**DUF833-domain-containing protein (CELE_Y80D3A.9), Caenorhabditis elegans [Q9U1Q8]**

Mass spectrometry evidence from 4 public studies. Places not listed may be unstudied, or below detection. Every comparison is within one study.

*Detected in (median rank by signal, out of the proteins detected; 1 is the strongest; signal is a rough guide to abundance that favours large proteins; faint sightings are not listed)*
• young adult	#3100 of 5200 (2 studies, 2600 to 3600)

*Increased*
• cisplatin (300 ug/ml, 6 h) vs untreated [1-day-old adult Caenorhabditis elegans wild-type worms]: 1.5× (n=4)
• cisplatin (300 ug/ml, 6 h) vs untreated, in sek-1 mutants [1-day-old adult Caenorhabditis elegans sek-1 mutant worms]: 1.3× (n=4)

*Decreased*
• UV-B (60 mJ/cm2, 6 h) vs mock treatment [whole L1 larvae of Caenorhabditis elegans (wild type N2)]: 2.1× (n=5)
• ncl-1 RNAi vs control RNAi at adult day 6 [whole adult Caenorhabditis elegans worms fed E. coli HT115]: 1.6× (n=5)
• adult day 12 vs adult day 2, both control RNAi [whole adult Caenorhabditis elegans worms fed E. coli HT115]: 2.2× (n=5)